# Proteins of mouse hippocampus, frontal cortex and cerebellum, young and aged animals combined (rows 1–220 of 4402)

Brain tissue came from female C57BL/10 mice aged one month or 22 months. The right hippocampus, the frontal cortex of the right hemisphere and the right cerebellar hemisphere were dissected and lysed in SDS. The lysates were digested with LysC and trypsin and analysed by label-free mass spectrometry. The ranking combines material from all three regions and both ages.

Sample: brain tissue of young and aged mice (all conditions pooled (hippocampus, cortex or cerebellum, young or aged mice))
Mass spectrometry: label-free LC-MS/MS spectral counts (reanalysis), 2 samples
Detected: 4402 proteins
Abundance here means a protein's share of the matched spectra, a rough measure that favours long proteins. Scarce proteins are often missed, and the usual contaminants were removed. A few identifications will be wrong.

Atp1a3 (Sodium/potassium-transporting ATPase subunit alpha-3) [Q6PIC6]: 0.61%; Sptan1 (Spectrin alpha chain, non-erythrocytic 1) [P16546]: 0.6%; Sptbn1 (Spectrin beta chain, non-erythrocytic 1) [Q62261]: 0.51%; Dync1h1 (Cytoplasmic dynein 1 heavy chain 1) [Q9JHU4]: 0.49%; Actb (Actin, cytoplasmic 1) [P60710]: 0.48%; Tuba1b (Tubulin alpha-1B chain) [P05213]: 0.45%; Ckb (Creatine kinase B-type) [Q04447]: 0.39%; Tubb4b (Tubulin beta-4B chain) [P68372]: 0.36%; Cltc (Clathrin heavy chain 1) [Q68FD5]: 0.35%; Plec (Plectin) [Q9QXS1]: 0.29%; Ank2 (Ankyrin-2) [Q8C8R3]: 0.28%.
Map2 (Microtubule-associated protein 2) [P20357]: 0.28%; Dpysl2 (Dihydropyrimidinase-related protein 2) [O08553]: 0.27%; Stxbp1 (Syntaxin-binding protein 1) [O08599]: 0.26%; Hspa8 (Heat shock cognate 71 kDa protein) [P63017]: 0.26%; Gapdh (Glyceraldehyde-3-phosphate dehydrogenase) [P16858]: 0.26%; Map1a (Microtubule-associated protein 1A) [Q9QYR6]: 0.25%; Eno1 (Alpha-enolase) [P17182]: 0.25%; Macf1 (Microtubule-actin cross-linking factor 1, isoforms 1/2/3/4) [Q9QXZ0]: 0.24%; Map1b (Microtubule-associated protein 1B) [P14873]: 0.24%; Myh10 (Myosin-10) [Q61879]: 0.23%; Dnm1 (Dynamin-1) [P39053]: 0.23%.
Nsf (Vesicle-fusing ATPase) [P46460]: 0.22%; Syne1 (Nesprin-1) [Q6ZWR6]: 0.22%; Itpr1 (Inositol 1,4,5-trisphosphate-gated calcium channel ITPR1) [P11881]: 0.22%; Mbp (Myelin basic protein) [P04370]: 0.21%; Pkm (Pyruvate kinase PKM) [P52480]: 0.21%; Sptbn2 (Spectrin beta chain) [Q68FG2]: 0.2%; Atp5f1b (ATP synthase F(1) complex catalytic subunit beta, mitochondrial) [P56480]: 0.2%; Atp2b2 (Plasma membrane calcium-transporting ATPase 2) [Q9R0K7]: 0.2%; Nefm (Neurofilament medium polypeptide) [P08553]: 0.19%; Atp5f1a (ATP synthase F(1) complex subunit alpha, mitochondrial) [Q03265]: 0.19%; Hk1 (Hexokinase-1) [P17710]: 0.19%.
Atp1a2 (Sodium/potassium-transporting ATPase subunit alpha-2) [Q6PIE5]: 0.18%; Aco2 (Aconitate hydratase, mitochondrial) [Q99KI0]: 0.18%; Dst (Dystonin) [Q91ZU6]: 0.18%; Myo5a (Unconventional myosin-Va) [Q99104]: 0.17%; Eno2 (Gamma-enolase) [P17183]: 0.17%; Pclo (Protein piccolo) [Q9QYX7]: 0.17%; Pgk1 (Phosphoglycerate kinase 1) [P09411]: 0.17%; Dmxl2 (DmX-like protein 2) [Q8BPN8]: 0.17%; Hsp90aa1 (Heat shock protein HSP 90-alpha) [P07901]: 0.17%; Myh9 (Myosin-9) [Q8VDD5]: 0.17%; Nefl (Neurofilament light polypeptide) [P08551]: 0.17%.
Ywhae (14-3-3 protein epsilon) [P62259]: 0.17%; Ncam1 (Neural cell adhesion molecule 1) [P13595]: 0.16%; Atp2a2 (Sarcoplasmic/endoplasmic reticulum calcium ATPase 2) [O55143]: 0.16%; Cnp (2',3'-cyclic-nucleotide 3'-phosphodiesterase) [P16330]: 0.15%; Syn1 (Synapsin-1) [O88935]: 0.15%; Hspd1 (60 kDa heat shock protein, mitochondrial) [P63038]: 0.15%; Bsn (Protein bassoon) [O88737]: 0.15%; Gpi (Glucose-6-phosphate isomerase) [P06745]: 0.15%; Atp1a1 (Sodium/potassium-transporting ATPase subunit alpha-1) [Q8VDN2]: 0.15%; Slc1a2 (Excitatory amino acid transporter 2) [P43006]: 0.14%; Epb41l1 (Band 4.1-like protein 1) [Q9Z2H5]: 0.14%.
Ywhaz (14-3-3 protein zeta/delta) [P63101]: 0.14%; Aldoa (Fructose-bisphosphate aldolase A) [P05064]: 0.14%; Tln2 (Talin-2) [Q71LX4]: 0.14%; Hbb-b1 (Hemoglobin subunit beta-1) [P02088]: 0.14%; Slc25a4 (ADP/ATP translocase 1) [P48962]: 0.14%; Dpysl3 (Dihydropyrimidinase-related protein 3) [Q62188]: 0.14%; Eef2 (Elongation factor 2) [P58252]: 0.14%; Opa1 (Dynamin-like GTPase OPA1, mitochondrial) [P58281]: 0.13%; Immt (MICOS complex subunit Mic60) [Q8CAQ8]: 0.13%; Cntn1 (Contactin-1) [P12960]: 0.13%; Alb (Albumin) [P07724]: 0.13%.
Ap1b1 (AP-1 complex subunit beta-1) [O35643]: 0.12%; Hspa9 (Stress-70 protein, mitochondrial) [P38647]: 0.12%; Ldhb (L-lactate dehydrogenase B chain) [P16125]: 0.12%; Hsp90b1 (Endoplasmin) [P08113]: 0.12%; Kif5c (Kinesin heavy chain isoform 5C) [P28738]: 0.12%; Cand1 (Cullin-associated NEDD8-dissociated protein 1) [Q6ZQ38]: 0.12%; Hsp90ab1 (Heat shock protein HSP 90-beta) [P11499]: 0.12%; Synj1 (Synaptojanin-1) [Q8CHC4]: 0.12%; Dnm1l (Dynamin-1-like protein) [Q8K1M6]: 0.12%; Vdac1 (Non-selective voltage-gated ion channel VDAC1) [Q60932]: 0.12%; Atp6v1a (V-type proton ATPase catalytic subunit A) [P50516]: 0.12%.
Glud1 (Glutamate dehydrogenase 1, mitochondrial) [P26443]: 0.12%; Uba1 (Ubiquitin-like modifier-activating enzyme 1) [Q02053]: 0.12%; Gdi1 (Rab GDP dissociation inhibitor alpha) [P50396]: 0.12%; Got2 (Aspartate aminotransferase, mitochondrial) [P05202]: 0.12%; Mdh2 (Malate dehydrogenase, mitochondrial) [P08249]: 0.11%; Cadps (Calcium-dependent secretion activator 1) [Q80TJ1]: 0.11%; Eea1 (Early endosome antigen 1) [Q8BL66]: 0.11%; Myo18a (Unconventional myosin-XVIIIa) [Q9JMH9]: 0.11%; Calr (Calreticulin) [P14211]: 0.11%; Vcp (Transitional endoplasmic reticulum ATPase) [Q01853]: 0.11%; Hspa4 (Heat shock 70 kDa protein 4) [Q61316]: 0.11%.
Pdia3 (Protein disulfide-isomerase A3) [P27773]: 0.11%; Atp2b3 (Calcium-transporting ATPase) [Q0VF55]: 0.11%; Glul (Glutamine synthetase) [P15105]: 0.11%; Ckap5 (Cytoskeleton-associated protein 5) [A2AGT5]: 0.11%; Epb41l3 (Band 4.1-like protein 3) [Q9WV92]: 0.11%; Syt1 (Synaptotagmin-1) [P46096]: 0.11%; Dctn1 (Dynactin subunit 1) [O08788]: 0.11%; Ryr2 (Ryanodine receptor 2) [E9Q401]: 0.11%; Mapt (Microtubule-associated protein tau) [P10637]: 0.11%; Acta2 (Actin, aortic smooth muscle) [P62737]: 0.11%; Vcl (Vinculin) [Q64727]: 0.11%.
Stip1 (Stress-induced-phosphoprotein 1) [Q60864]: 0.11%; Abat (4-aminobutyrate aminotransferase, mitochondrial) [P61922]: 0.1%; Pygb (Glycogen phosphorylase, brain form) [Q8CI94]: 0.1%; Map6 (Microtubule-associated protein 6) [Q7TSJ2]: 0.1%; Rtn4 (Reticulon-4) [Q99P72]: 0.1%; Got1 (Aspartate aminotransferase, cytoplasmic) [P05201]: 0.1%; Actn4 (Alpha-actinin-4) [P57780]: 0.1%; Hspa4l (Heat shock 70 kDa protein 4L) [P48722]: 0.1%; Lrpprc (Leucine-rich PPR motif-containing protein, mitochondrial) [Q6PB66]: 0.1%; Rock2 (Rho-associated protein kinase 2) [P70336]: 0.1%; Basp1 (Brain acid soluble protein 1) [Q91XV3]: 0.098%.
Pgam1 (Phosphoglycerate mutase 1) [Q9DBJ1]: 0.098%; Wdr1 (WD repeat-containing protein 1) [O88342]: 0.097%; Ahnak (AHNAK nucleoprotein) [E9Q616]: 0.097%; Aldoc (Fructose-bisphosphate aldolase C) [P05063]: 0.097%; Ywhag (14-3-3 protein gamma) [P61982]: 0.097%; Uqcrc2 (Cytochrome b-c1 complex subunit 2, mitochondrial) [Q9DB77]: 0.096%; H4c1 (Histone H4) [P62806]: 0.096%; Septin7 (Septin-7) [O55131]: 0.096%; Idh3a (Isocitrate dehydrogenase [NAD] subunit alpha, mitochondrial) [Q9D6R2]: 0.096%; Calm1 (Calmodulin-1) [P0DP26]: 0.095%; Aldh1l1 (Cytosolic 10-formyltetrahydrofolate dehydrogenase) [Q8R0Y6]: 0.095%.
Ppp2r1a (Serine/threonine-protein phosphatase 2A 65 kDa regulatory subunit A alpha isoform) [Q76MZ3]: 0.095%; Hdlbp (Vigilin) [Q8VDJ3]: 0.094%; Gpd2 (Glycerol-3-phosphate dehydrogenase, mitochondrial) [Q64521]: 0.094%; Sucla2 (Succinate--CoA ligase [ADP-forming] subunit beta, mitochondrial) [Q9Z2I9]: 0.094%; Ogdh (2-oxoglutarate dehydrogenase complex component E1) [Q60597]: 0.093%; Fasn (Fatty acid synthase) [P19096]: 0.092%; Camk2a (Calcium/calmodulin-dependent protein kinase type II subunit alpha) [P11798]: 0.092%; Tubb2b (Tubulin beta-2B chain) [Q9CWF2]: 0.092%; Ap2a1 (AP-2 complex subunit alpha-1) [P17426]: 0.092%; Eprs1 (Bifunctional glutamate/proline--tRNA ligase) [Q8CGC7]: 0.092%; Sh3gl2 (Endophilin-A1) [Q62420]: 0.091%.
Atp2b1 (Plasma membrane calcium-transporting ATPase 1) [G5E829]: 0.09%; Cct8 (T-complex protein 1 subunit theta) [P42932]: 0.089%; Ahcyl1 (S-adenosylhomocysteine hydrolase-like protein 1) [Q80SW1]: 0.088%; Acly (ATP-citrate synthase) [Q91V92]: 0.088%; Atp6v1b2 (V-type proton ATPase subunit B, brain isoform) [P62814]: 0.088%; Ppp3ca (Protein phosphatase 3 catalytic subunit alpha) [P63328]: 0.087%; Nefh (Neurofilament heavy polypeptide) [P19246]: 0.087%; Calb1 (Calbindin) [P12658]: 0.086%; Ncl (Nucleolin) [P09405]: 0.086%; Gdi2 (Rab GDP dissociation inhibitor beta) [Q61598]: 0.086%; H2bc3 (Histone H2B type 1-B) [Q64475]: 0.086%.
Mdh1 (Malate dehydrogenase, cytoplasmic) [P14152]: 0.086%; Tkt (Transketolase) [P40142]: 0.085%; Npepps (Puromycin-sensitive aminopeptidase) [Q11011]: 0.085%; Gls (Glutaminase kidney isoform, mitochondrial) [D3Z7P3]: 0.085%; Ywhaq (14-3-3 protein theta) [P68254]: 0.084%; Usp9x (Ubiquitin carboxyl-terminal hydrolase 9X) [P70398]: 0.084%; Camk2b (Calcium/calmodulin-dependent protein kinase type II subunit beta) [P28652]: 0.084%; Clip1 (CAP-Gly domain-containing linker protein 1) [Q922J3]: 0.084%; Ckmt1 (Creatine kinase U-type, mitochondrial) [P30275]: 0.083%; Trio (Triple functional domain protein) [Q0KL02]: 0.083%; Epb41l2 (Band 4.1-like protein 2) [O70318]: 0.083%.
Atp5f1c (ATP synthase F(1) complex subunit gamma, mitochondrial) [Q91VR2]: 0.083%; Pfkm (ATP-dependent 6-phosphofructokinase, muscle type) [P47857]: 0.082%; Eef1a2 (Elongation factor 1-alpha 2) [P62631]: 0.082%; Oxr1 (Oxidation resistance protein 1) [Q4KMM3]: 0.081%; Atp1b1 (Sodium/potassium-transporting ATPase subunit beta-1) [P14094]: 0.081%; Ndufs1 (NADH-ubiquinone oxidoreductase 75 kDa subunit, mitochondrial) [Q91VD9]: 0.081%; Nckap1 (Nck-associated protein 1) [P28660]: 0.081%; Gnao1 (Guanine nucleotide-binding protein G(o) subunit alpha) [P18872]: 0.081%; Pi4ka (Phosphatidylinositol 4-kinase alpha) [E9Q3L2]: 0.081%; Napb (Beta-soluble NSF attachment protein) [P28663]: 0.08%; Hsph1 (Heat shock protein 105 kDa) [Q61699]: 0.08%.
Hspa5 (Endoplasmic reticulum chaperone BiP) [P20029]: 0.08%; Map4 (Microtubule-associated protein 4) [P27546]: 0.079%; Itsn1 (Intersectin-1) [Q9Z0R4]: 0.079%; Aak1 (AP2-associated protein kinase 1) [Q3UHJ0]: 0.079%; Tpr (Nucleoprotein TPR) [F6ZDS4]: 0.079%; Dpysl5 (Dihydropyrimidinase-related protein 5) [Q9EQF6]: 0.078%; Snap91 (Clathrin coat assembly protein AP180) [Q61548]: 0.078%; Acsl6 (Long-chain-fatty-acid--CoA ligase 6) [Q91WC3]: 0.078%; Syn2 (Synapsin-2) [Q64332]: 0.078%; Dld (Dihydrolipoyl dehydrogenase, mitochondrial) [O08749]: 0.078%; Ap3b2 (AP-3 complex subunit beta-2) [Q9JME5]: 0.078%.
Clasp2 (CLIP-associating protein 2) [Q8BRT1]: 0.077%; Ldha (L-lactate dehydrogenase A chain) [P06151]: 0.077%; Crmp1 (Dihydropyrimidinase-related protein 1) [P97427]: 0.077%; Mthfd1l (Monofunctional C1-tetrahydrofolate synthase, mitochondrial) [Q3V3R1]: 0.077%; Tln1 (Talin-1) [P26039]: 0.077%; Copa (Coatomer subunit alpha) [Q8CIE6]: 0.076%; P4hb (Protein disulfide-isomerase) [P09103]: 0.076%; Cap1 (Adenylyl cyclase-associated protein 1) [P40124]: 0.076%; Vsnl1 (Visinin-like protein 1) [P62761]: 0.076%; Anxa6 (Annexin A6) [P14824]: 0.076%; Cyfip2 (Cytoplasmic FMR1-interacting protein 2) [Q5SQX6]: 0.076%.
Rap1gds1 (Rap1 GTPase-GDP dissociation stimulator 1) [E9Q912]: 0.076%; Erc2 (ERC protein 2) [Q6PH08]: 0.075%; Atp6v1c1 (V-type proton ATPase subunit C 1) [Q9Z1G3]: 0.075%; Slc25a3 (Solute carrier family 25 member 3) [Q8VEM8]: 0.074%; Nbea (Neurobeachin) [Q9EPN1]: 0.074%; Fh (Fumarate hydratase, mitochondrial) [P97807]: 0.074%; Tubb3 (Tubulin beta-3 chain) [Q9ERD7]: 0.074%; Nf1 (Neurofibromin) [Q04690]: 0.074%; Cct6a (T-complex protein 1 subunit zeta) [P80317]: 0.074%; Psd3 (PH and SEC7 domain-containing protein 3) [Q2PFD7]: 0.073%; Ina (Alpha-internexin) [P46660]: 0.073%.
Lmnb1 (Lamin-B1) [P14733]: 0.073%; Rpn1 (Dolichyl-diphosphooligosaccharide--protein glycosyltransferase subunit 1) [Q91YQ5]: 0.073%; Hspa12a (Heat shock 70 kDa protein 12A) [Q8K0U4]: 0.073%; Hnrnpu (Heterogeneous nuclear ribonucleoprotein U) [Q8VEK3]: 0.073%; Dlg2 (Disks large homolog 2) [Q91XM9]: 0.072%; Pgm1 (Phosphoglucomutase-1) [Q9D0F9]: 0.072%; Stx1b (Syntaxin-1B) [P61264]: 0.072%; Dpysl4 (Dihydropyrimidinase-related protein 4) [O35098]: 0.072%; Cs (Citrate synthase, mitochondrial) [Q9CZU6]: 0.072%; Dnm3 (Dynamin-3) [Q8BZ98]: 0.072%; Ranbp2 (E3 SUMO-protein ligase RanBP2) [Q9ERU9]: 0.071%.
Add2 (Beta-adducin) [Q9QYB8]: 0.071%; Rab3a (Ras-related protein Rab-3A) [P63011]: 0.071%; Snrnp200 (U5 small nuclear ribonucleoprotein 200 kDa helicase) [Q6P4T2]: 0.071%; Tf (Serotransferrin) [Q921I1]: 0.071%; Ptprz1 (Receptor-type tyrosine-protein phosphatase zeta) [B9EKR1]: 0.071%; Pygm (Glycogen phosphorylase, muscle form) [Q9WUB3]: 0.07%; Gstm1 (Glutathione S-transferase Mu 1) [P10649]: 0.07%; Ctnna2 (Catenin alpha-2) [Q61301]: 0.07%; Ogdhl (2-oxoglutarate dehydrogenase-like, mitochondrial) [E9Q7L0]: 0.07%; Eif3a (Eukaryotic translation initiation factor 3 subunit A) [P23116]: 0.07%; Tpi1 (Triosephosphate isomerase) [P17751]: 0.07%.

The neuron-specific sodium pump subunit Atp1a3 leads the list, alongside spectrins, actin, tubulin and microtubule-associated proteins. Synaptic vesicle machinery (Stxbp1, Nsf, Dnm1, Syn1), the myelin proteins Mbp and Cnp, and glycolytic enzymes are also prominent. Ranking by spectral counts favours very large proteins such as dynein heavy chain, plectin and dystonin.